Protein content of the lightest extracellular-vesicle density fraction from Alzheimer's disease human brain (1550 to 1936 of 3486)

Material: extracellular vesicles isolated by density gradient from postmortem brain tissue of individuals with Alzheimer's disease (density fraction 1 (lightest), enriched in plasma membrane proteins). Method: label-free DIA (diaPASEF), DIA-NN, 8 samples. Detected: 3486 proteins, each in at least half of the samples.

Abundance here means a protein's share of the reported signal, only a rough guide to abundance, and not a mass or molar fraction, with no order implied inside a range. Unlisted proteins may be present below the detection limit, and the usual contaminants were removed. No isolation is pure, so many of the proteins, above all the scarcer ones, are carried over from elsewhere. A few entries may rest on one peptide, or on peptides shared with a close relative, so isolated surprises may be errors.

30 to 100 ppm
* AAK1
* ABCA5
* ABCB1
* ABHD12
* ABHD14B
* ABRAXAS2
* ACAA1
* ACADM
* ACE
* ACOT9
* ACSL6
* ACSS1
* ACSS3
* ACTN2
* ADAM11
* ADAM22
* ADHFE1
* ADSL
* AGAP3
* AIF1L
* AIFM3
* AK2
* ALDH3A2
* AOC3
* AP3M2
* APCS
* APOA1
* APOB
* APPL1
* ARHGAP1
* ARL15
* ASL
* ASS1
* ASTN1
* ATCAY
* ATL1
* ATP5PD
* AUH
* BDH1
* BPGM
* BSCL2
* C1orf198
* C4B
* CACNA1E
* CAMKV
* CARHSP1
* CARMIL2
* CASTOR2
* CBS
* CD34
* CDIPT
* CDK5
* CEND1
* CHGB
* CHMP5
* CKM
* CLASP2
* CLCN3
* CLEC2L
* CLIP2
* CMPK1
* CNN3
* CNOT1
* CNPY3
* CNTNAP2
* COPB1
* COPB2
* COX6B1
* CPLX1
* CRTAC1
* CSF1R
* CSNK1D/CSNK1E
* CSNK1G1/CSNK1G3
* CSNK1G2/CSNK1G1/CSNK1G3
* CSNK2B
* CTNND1
* CTSH
* CTTN
* CUL2
* CUL4B
* CYB5B
* CYB5R1
* CYC1
* DBN1
* DCTD
* DDX6
* DERA
* DGLUCY
* DIP2B
* DIRAS2
* DLG3
* DMXL2
* DNAJC13
* DNM2/DNM1/DNM3
* DNM3
* DSP
* DST
* DTYMK
* ECE1
* ECI2
* EEA1
* EEF1A1/EEF1A1P5
* EIF4G1
* ELOB
* EMC1
* ENAH
* ENPP1
* EPB41L1
* ERP44
* ESYT1
* ESYT2
* ETF1
* ETFDH
* FAM234B
* FARP1
* FBLN1
* FCGBP
* FMN2
* FNTB
* FUS
* GABARAPL1
* GALC
* GAS7
* GBA1
* GDAP1
* GDPD2
* GM2A
* GMPPA
* GNS
* GPR37
* GPRIN1
* GRB7
* GRIA1/GRIA2/GRIA3
* GRID1
* GRIN2A
* GSPT1/GSPT2
* H1-0
* HAPLN1
* HARS1
* HCN1/HCN2/HCN4
* HDAC11
* HDGF
* HDHD3
* HINT2
* HIP1R
* HLA-C
* HLA-DPB1
* HLA-DQB1
* HLA-DRA
* HMGB2
* HMGCL
* HMOX2
* HNRNPD
* HSD17B8
* HSDL2
* HSP90AB2P
* HSPBP1
* HSPG2
* HUWE1
* IGHG3
* IGHM
* ILVBL
* INPP4A
* IQGAP1
* IQGAP2
* IQSEC1
* IRGQ
* ITM2C
* IVD
* JUP/CTNNB1
* KCNA1
* KCND3
* KCNJ3
* KDSR
* KHDRBS1
* KIAA0513
* KIF21A
* KIF2A
* KLC1
* KNOP1
* L3HYPDH
* LACTB2
* LASP1
* LCP1/PLS3
* LDHAL6B
* LHFPL6
* LIN7A/LIN7C
* LMAN2
* LNPEP
* LSM4
* LSS
* MAN2B2
* MAP1S
* MAP2K1
* MAP2K4
* MAPRE1/MAPRE3
* MESD
* MGRN1
* MINK1
* MLEC
* MOB1B/MOB1A
* MOB4
* MOCS2
* MOGS
* MPZ
* MT-ND5
* MTARC2
* MTHFD1
* MTMR2
* MTSS2
* MTURN
* MYH14
* MYL6
* NAMPT
* NANS
* NAP1L4
* NCOA7
* NDUFA10
* NDUFA4
* NDUFA7
* NEDD4L
* NEDD8
* NINJ1
* NIT1
* NLN
* NMT1
* NNT
* NSFL1C
* NUDT14
* NUDT21
* OLFM1
* OSBPL1A
* OSGEP
* PACS2
* PAIP1
* PAK3/PAK2
* PALM3
* PCSK2
* PDE12
* PDLIM5
* PFKFB2
* PGRMC2
* PHB1
* PHF24
* PHYHIP
* PIP5KL1
* PKP4/CTNND2
* PLBD2
* PLCG1
* PLEKHB1
* PLIN3
* PLPP1
* POFUT2
* PPAT
* PPIL1
* PPM1B/PPM1A
* PPP1R14A
* PPP2CA
* PRKCE
* PRKG1
* PRXL2B
* PSEN1
* PSIP1/HDGF/HDGFL2/…
* PSMB9
* PSMC2
* PSMD11
* PSMD13
* PSMD7
* PTER
* PTGES2
* PTPRE
* PTPRG
* PTPRJ
* PURA
* QNG1
* RAB11B
* RAB12
* RAB37
* RABL3
* RACK1
* RAD23B
* RBBP9
* RDH14
* RFTN1
* RGS7BP
* RHBDF1
* RNPEP
* ROCK2
* RPL13
* RPL27
* RPL28
* RPL30
* RPL5
* RPL6
* RPLP0
* RPLP1
* RPN2
* RPS11
* RPS21
* RPS5
* RPS6KA3/RPS6KA2/RPS6KA1
* RPS7
* RTN4RL2
* RUFY3
* RYR2
* S100A9
* SACM1L
* SBDS
* SBF1
* SBF2
* SDHD
* SELENOT
* SELENOW
* SEMA7A
* SERINC3
* SERPINB9
* SERPING1
* SH3GLB1
* SIAE
* SLC12A2
* SLC12A6
* SLC13A5
* SLC16A7
* SLC25A25
* SLC29A1
* SLC2A13
* SLC4A3
* SMPDL3B
* SNAP29
* SNX4
* SNX5
* SOWAHA
* SPARCL1
* SQOR
* SRCIN1
* SRP9
* SRPK2
* SSPN
* STRAP
* STRN
* STUB1
* SUOX
* SURF4
* SVOP
* SYNCRIP
* SYNGAP1
* SYT2
* TAF15
* TBC1D17
* TECPR1
* TECR
* TESC
* TFRC
* THEM6
* TINAGL1
* TJP1
* TMEM256
* TMEM275
* TMEM38A
* TMEM43
* TMLHE
* TMX3
* TPD52
* TPD52L2
* TPM1
* TRAF6
* TSPAN15
* TTC1
* TTC7B
* TUBA4B
* TXNDC5
* UBE2I
* UBXN1
* UBXN6
* UFD1
* UQCR11
* UQCRB
* USP7
* USP9X
* VAMP3
* VPS18
* VTI1B
* WASL
* WDR44
* WDR77
* WLS
* XPOT